## Intermembrane lipid transfer protein VPS13A (VPS13A), Homo sapiens (entries 1 to 246 of 492)

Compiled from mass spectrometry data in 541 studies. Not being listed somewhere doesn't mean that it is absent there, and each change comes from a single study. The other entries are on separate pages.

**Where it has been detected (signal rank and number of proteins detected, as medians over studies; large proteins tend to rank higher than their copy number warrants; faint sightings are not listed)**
- testis; #40 of 5700 (1 study)
- vertebra bone marrow; #310 of 5400 (1 study)
- prefrontal cortex; #420 of 8500 (1 study)
- pelvis bone marrow; #390 of 5500 (1 study)
- OVCAR-8 cells; #670 of 6300 (2 studies, 380 to 960)
- white matter; #720 of 6900 (1 study)
- ARPE-19 cells; #800 of 8300 (1 study)
- skull bone marrow; #590 of 4300 (1 study)
- Huh7 xenograft tumor (Homo sapiens with Mus musculus); #670 of 4400 (1 study)
- Flp-In 293 cells; #890 of 7700 (1 study)
- Merkel cell carcinoma xenograft tumor (Homo sapiens with Mus musculus); #1100 of 11000 (1 study)
- BE(2)-C cells; #920 of 7400 (1 study)
- D283 Med cells; #1000 of 9600 (1 study)
- pheochromocytoma cells; #720 of 3600 (1 study)
- platelets; #700 of 3300 (6 studies, 560 to 1600)
- blood platelets; #630 of 2600 (4 studies, 84 to 1300)
- cervical squamous cell carcinoma cells; #1000 of 6300 (1 study)
- sperm; #730 of 3300 (8 studies, middle half 510 to 1000)
- dermal microvascular endothelial cells; #1000 of 6500 (1 study)
- blood; #760 of 3400 (1 study)
- interventricular septum; #1000 of 5400 (1 study)
- pelvis; #1000 of 5400 (1 study)
- OCI-Ly1 cells; #1300 of 7900 (1 study)
- embryoid bodies; #1400 of 9500 (1 study)
- renal proximal tubular epithelial cells (Homo sapiens with BK polyomavirus); #1200 of 7500 (1 study)
- renal proximal tubular epithelial cells; #1300 of 7500 (1 study)
- BT-549 cells; #1200 of 7200 (2 studies, 920 to 1600)
- kidney cortex; #1200 of 6200 (1 study)
- NCI-H929 cells; #1400 of 8500 (1 study)
- LM2 cells; #1400 of 7400 (1 study)
- bone marrow reticulocytes; #690 of 1700 (1 study)
- HEK293 Flp-In cells; #1500 of 8400 (1 study)
- proximal tubular epithelial cells; #1400 of 6400 (1 study)
- vertebra; #1400 of 5700 (1 study)
- iPSC-derived neuronal cells; #1600 of 7600 (1 study)
- NALM-6 cells; #1700 of 8100 (1 study)
- KBM-7 cells; #1600 of 7500 (1 study)
- LNCaP AI cells; #1500 of 6700 (1 study)
- H4 neuroglioma cells; #1100 of 3500 (1 study)
- reticulocytes; #650 of 1200 (1 study)
- urothelial cells (Homo sapiens with BK polyomavirus); #1700 of 7500 (1 study)
- right atrium; #1400 of 5200 (2 studies, 770 to 2100)
- type 2 skeletal muscle fibers; #860 of 1900 (1 study)
- urothelial cells; #1700 of 7500 (1 study)
- KYSE-270 cells; #1800 of 8300 (1 study)
- bone marrow plasma cells; #1500 of 5900 (1 study)
- MDA-MB-231-LM2 cells; #1500 of 5600 (1 study)
- thrombus; #710 of 1200 (1 study)
- heart left ventricle; #1300 of 4300 (4 studies, 550 to 1800)
- A549 cells (Homo sapiens with Simian adenovirus Y25 with Severe acute respiratory syndrome coronavirus 2); #1600 of 6400 (1 study)
- JJN-3 cells; #1900 of 8400 (1 study)
- premotor cortex; #1300 of 3700 (1 study)
- kidney tubular epithelial cells; #2100 of 9200 (1 study)
- A-498 cells; #1900 of 7400 (1 study)
- hepatocytes; #1600 of 5100 (3 studies, 1400 to 2000)
- cerebral cortex; #1700 of 5500 (4 studies, 920 to 1800)
- A673 cells; #1700 of 5900 (2 studies, 400 to 3100)
- femoral artery; #1400 of 3600 (1 study)
- skull; #1600 of 5100 (1 study)
- kidney tubulointerstitium; #1900 of 6800 (1 study)
- NCI-H1568 cells; #2000 of 7200 (1 study)
- induced neurons; #2000 of 7600 (3 studies, 1700 to 3300)
- N/TERT-1 keratinocytes; #1900 of 6900 (1 study)
- SK-BR-3 cells; #1700 of 5600 (1 study)
- iPSC-derived retinal pigment epithelium; #2000 of 7600 (1 study)
- retinal pigment epithelium; #2000 of 7100 (1 study)
- pancreatic stellate cells; #1600 of 4200 (1 study)
- TIG-3 cells; #2000 of 6700 (1 study)
- T47D cells; #1900 of 6200 (2 studies, 1800 to 2000)
- 2-cell embryo; #1900 of 6100 (1 study)
- cultured breast cell line; #2000 of 6900 (1 study)
- HaCaT cells (Homo sapiens with Human alphaherpesvirus 1); #1900 of 5800 (1 study)
- COR-L24 cells; #2300 of 8500 (1 study)
- MEL202 R625G-DEG cells; #2200 of 7900 (1 study)
- hippocampal graft (Homo sapiens with Mus musculus); #2200 of 7600 (1 study)
- hepatic progenitor cells; #1500 of 3400 (1 study)
- entorhinal cortex; #1800 of 4800 (1 study)
- articular chondrocytes; #2200 of 7200 (1 study)
- TT cells; #2300 of 8100 (1 study)
- skin-derived mast cells; #1600 of 4100 (1 study)
- skeletal muscle; #1700 of 4400 (4 studies, 630 to 2800)
- blood neutrophils; #1700 of 4400 (4 studies, 1500 to 2100)
- THP-1 macrophages (Homo sapiens with Vaccinia virus); #2200 of 7200 (1 study)
- cardiac microtissue; #1500 of 3300 (1 study)
- GP2d cells; #2000 of 6200 (1 study)
- Kasumi-1 cells; #1900 of 5200 (2 studies, 1500 to 2300)
- right atrial appendage; #1600 of 3900 (1 study)
- breast; #1300 of 2600 (1 study)
- iPSC-derived neural cells; #2400 of 8300 (1 study)
- CA1 region of hippocampus; #1900 of 5300 (1 study)
- H441 cells; #2300 of 7700 (2 studies, 2300 to 2400)
- iPSC-derived cardiomyocytes; #2500 of 8600 (2 studies, 1000 to 3900)
- RCC4 cells; #2100 of 6300 (1 study)
- K029A cells; #2200 of 6600 (1 study)
- hippocampus; #1900 of 4800 (3 studies, 1800 to 2300)
- 1321N1 cells; #2800 of 11000 (1 study)
- embryonic stem cells; #2400 of 8000 (4 studies, 1700 to 3000)
- hTERT RPE-1 cells; #2400 of 7800 (2 studies, 1800 to 3000)
- fibroblasts (Homo sapiens with Human betaherpesvirus 5); #2300 of 6900 (1 study)
- HFFF2 cells (Homo sapiens with Human betaherpesvirus 5); #2300 of 6800 (1 study)
- germinal vesicle oocytes; #2200 of 6000 (1 study)
- meninges; #1400 of 2400 (1 study)
- 22Rv1 cells; #2300 of 6700 (3 studies, 2200 to 2800)
- placenta barrier model; #2400 of 7000 (1 study)
- LS180 cells; #3000 of 11000 (1 study)
- type 1 skeletal muscle fibers; #1200 of 1900 (1 study)
- VCaP cells; #2400 of 7100 (1 study)
- neutrophils; #1500 of 2900 (1 study)
- MCF7 and T47D cells; #2500 of 7400 (1 study)
- peripheral blood mononuclear cells; #2300 of 6300 (3 studies, 550 to 3500)
- MRC-5 cells; #2200 of 5900 (1 study)
- organotypic epidermis; #2400 of 6700 (1 study)
- A1847 cells; #1900 of 4400 (1 study)
- MOLT-4 cells; #2300 of 6100 (1 study)
- blastocyst; #2200 of 5800 (1 study)
- UT-7 cells; #2200 of 5900 (1 study)
- KG-1 cells; #2300 of 6000 (1 study)
- HPAC cells; #2300 of 6100 (1 study)
- infected red blood cells (Plasmodium falciparum with Homo sapiens); #1300 of 1900 (1 study)
- left atrium; #2100 of 5300 (1 study)
- HLE-B3 cells; #2000 of 4600 (1 study)
- pancreatic cancer cells; #1900 of 4000 (1 study)
- TEX cells; #2400 of 6800 (1 study)
- mammary xenograft tumor (Homo sapiens with Mus musculus); #2700 of 8100 (1 study)
- hepatocyte-like cells; #1700 of 3300 (1 study)
- differentiated neurons; #1700 of 3200 (1 study)
- T-ALL cells; #2600 of 7500 (1 study)
- substantia nigra; #2100 of 5000 (2 studies, 1300 to 3000)
- HaCaT cells; #2700 of 8400 (3 studies, 1900 to 3400)
- temporal cortex; #2100 of 4800 (2 studies)
- MDA-MB-231 cells; #2400 of 6400 (13 studies, middle half 2000 to 2800)
- heart; #2000 of 4200 (1 study)
- Huh7 cells (Homo sapiens with MERS coronavirus); #2500 of 6900 (1 study)
- LNCaP cells; #2400 of 6100 (6 studies, 700 to 4200)
- A549 cells (Homo sapiens with Influenza A virus); #2900 of 8800 (2 studies, 1200 to 4500)
- MRC-5 cells (Homo sapiens with Simian adenovirus Y25 with Severe acute respiratory syndrome coronavirus 2); #2400 of 5900 (1 study)
- HEL92.1.7 cells; #2400 of 5800 (1 study)
- induced hepatocytes; #2400 of 5900 (1 study)
- RS4;11 cells; #2400 of 5800 (1 study)
- perirhinal cortex; #2200 of 4900 (1 study)
- brainstem; #2000 of 4000 (1 study)
- cerebellum; #1900 of 3700 (5 studies, 1200 to 2600)
- glioma stem cells; #2900 of 8500 (2 studies, 2000 to 3700)
- coronary artery smooth muscle cells; #2000 of 4000 (1 study)
- Flp-In T-REx 293 cells; #2900 of 8300 (1 study)
- left ventricle; #2200 of 5000 (5 studies, 1800 to 2800)
- HL-60 cells; #2400 of 5700 (3 studies, 1600 to 3100)
- A549-ACE2 cells; #2500 of 6300 (1 study)
- A549-ACE2 cells (Homo sapiens with Severe acute respiratory syndrome coronavirus 2); #2500 of 6300 (1 study)
- SW1463 cells; #3000 of 8600 (1 study)
- pleura; #2400 of 5500 (1 study)
- LS1034 cells; #2900 of 7900 (1 study)
- iPSC-derived astrocytes; #2700 of 6800 (4 studies, 1600 to 3800)
- frontal cortex; #2100 of 4100 (3 studies, 1600 to 2700)
- colon goblet cells; #2700 of 6800 (1 study)
- colon organoids; #2400 of 5400 (2 studies, 1800 to 3000)
- high-grade glioma; #2200 of 4600 (1 study)
- hepatocyte spheroids; #2000 of 3700 (1 study)
- lung microvascular endothelial cells; #2200 of 4600 (1 study)
- brain; #2400 of 5100 (3 studies, 2200 to 3000)
- bone marrow mesenchymal progenitor cells; #2000 of 3500 (1 study)
- lung adenocarcinoma cells; #2800 of 7100 (2 studies, 2500 to 3100)
- iPSC-derived neurons; #2800 of 6900 (3 studies, 2400 to 3000)
- SUM159PT cells; #2700 of 6400 (3 studies, 1900 to 3100)
- PLB-985 cells; #2600 of 5900 (1 study)
- HT-1080 cells; #3100 of 8500 (2 studies, 2700 to 3500)
- Hs 578T cells; #2500 of 5600 (2 studies, 2200 to 2900)
- OCI-AML2 cells; #2500 of 5200 (2 studies, 2300 to 2600)
- RKO cells; #2800 of 7000 (5 studies, 1600 to 3900)
- melanoma; #2900 of 7400 (2 studies, 1900 to 4000)
- SK-OV-3 cells; #2400 of 4800 (1 study)
- RC-K8 cells; #3000 of 7800 (1 study)
- iPSC-derived cortical neurons; #2300 of 4600 (1 study)
- NB4 cells; #2700 of 6000 (1 study)
- pancreatic neuroendocrine neoplasm; #2900 of 7000 (1 study)
- BT-474 cells; #3000 of 7700 (2 studies, 2000 to 4100)
- mesenchymal stem cells; #2900 of 6900 (2 studies, 2200 to 3500)
- 143B cells; #2300 of 4500 (1 study)
- bladder cancer cell lines; #2400 of 4900 (1 study)
- GAMG cells; #2900 of 7000 (2 studies, 2600 to 3200)
- adrenal gland; #2900 of 6900 (2 studies, 2600 to 3200)
- low-grade serous ovarian cancer cells; #2000 of 3400 (1 study)
- Jurkat cells; #3000 of 7100 (10 studies, middle half 2500 to 3200)
- dentate gyrus; #2500 of 4900 (1 study)
- foreskin fibroblasts; #3300 of 9000 (1 study)
- PC-3 cells; #2900 of 6900 (7 studies, 830 to 4900)
- T24 cells; #3100 of 7700 (2 studies, 2600 to 3700)
- pancreatic duct-like organoids; #2500 of 5000 (2 studies, 1200 to 3800)
- kidney; #2600 of 5400 (2 studies)
- Ewing sarcoma cells; #3000 of 7300 (1 study)
- HFFF2 cells; #2900 of 6700 (1 study)
- U-937 cells; #2800 of 6100 (4 studies, 1600 to 3000)
- BT-20 cells; #3200 of 8100 (1 study)
- left ventricle myocardium; #1800 of 2700 (1 study)
- cortical organoids; #2600 of 5400 (2 studies, 1700 to 3600)
- HMC3 cells; #3200 of 8100 (2 studies, 2700 to 3800)
- HFFF-TERT fibroblasts (Homo sapiens with Human betaherpesvirus 5); #3000 of 7000 (2 studies, 2400 to 3600)
- temporal lobe; #2200 of 3800 (1 study)
- PSN1 cells; #3400 of 8900 (1 study)
- SK-MEL-28 cells; #3800 of 11000 (1 study)
- SIG-M5 cells; #2800 of 5800 (1 study)
- myocardium; #2800 of 6000 (1 study)
- astrocytes (Homo sapiens with Human immunodeficiency virus 1 with Severe acute respiratory syndrome coronavirus 2); #2700 of 5600 (1 study)
- occipital cortex; #2300 of 3800 (1 study)
- HEK293 cells; #3100 of 7200 (22 studies, middle half 2500 to 3800)
- induced pluripotent stem cells; #3200 of 7700 (9 studies, middle half 2900 to 3800)
- HCCLM3 cells; #2800 of 5800 (1 study)
- MCF-7 cells; #3100 of 6900 (15 studies, middle half 1800 to 3800)
- hepatic stellate cells; #3000 of 6400 (1 study)
- occipital artery; #2400 of 4200 (1 study)
- DAOY cells; #3100 of 7000 (1 study)
- CD34+ hematopoietic stem/progenitor cells; #3100 of 7000 (1 study)
- HepG2 cells; #3200 of 7400 (14 studies, middle half 1900 to 3900)
- cerebral organoids; #3300 of 7500 (3 studies, 2900 to 3400)
- diffuse intrinsic pontine glioma cells; #2400 of 4100 (1 study)
- differentiated neural progenitor cells; #2900 of 5900 (1 study)
- NCI-H2030 cells; #3000 of 6200 (1 study)
- pancreatic tumor; #3500 of 8200 (2 studies, 2500 to 4500)
- OCI-AML5 cells; #2900 of 5900 (1 study)
- subcutaneous adipose tissue; #2600 of 4800 (2 studies, 2100 to 3200)
- osteosarcoma cells; #3200 of 7100 (1 study)
- ileum; #2300 of 3500 (1 study)
- astrocytes; #2900 of 5600 (1 study)
- SNU-423 cells; #3100 of 6600 (1 study)
- astrocytes (Homo sapiens with Severe acute respiratory syndrome coronavirus 2); #2900 of 5600 (1 study)
- ML-2 cells; #2900 of 5800 (1 study)
- Mono-Mac-6 cells; #3000 of 6000 (1 study)
- OV231 cells; #3300 of 7200 (1 study)
- MM.1S cells; #3200 of 6800 (5 studies, 1300 to 3400)
- MOLM-13 cells; #3400 of 7600 (2 studies, 3300 to 3500)
- U251 cells; #3200 of 6600 (2 studies, 3000 to 3300)
- KG-1a cells; #3000 of 6000 (1 study)
- H460 cells; #3200 of 6500 (1 study)
- U1 cells (Homo sapiens with Human immunodeficiency virus 1); #3100 of 6400 (1 study)
- SW480 cells; #3400 of 7400 (6 studies, 2900 to 5000)
- valve interstitial cells; #3400 of 7600 (1 study)
- MelJuSo cells; #3200 of 6700 (1 study)
- pancreas; #3100 of 6200 (3 studies, 3000 to 3100)
- cardiac organoids; #3200 of 6600 (1 study)
- metastatic pancreatic ductal adenocarcinoma tumor; #3300 of 7000 (1 study)
- MM6 cells; #3100 of 5900 (1 study)
- craniopharyngioma; #2400 of 3600 (1 study)
- WaGa cells (Homo sapiens with Merkel cell polyomavirus); #2600 of 4200 (1 study)
- Huh7 cells (Homo sapiens with SARS coronavirus); #3200 of 6500 (1 study)
- SW620 cells; #3300 of 6800 (3 studies, 3000 to 4700)
- anterior lens capsule; #2900 of 5500 (1 study)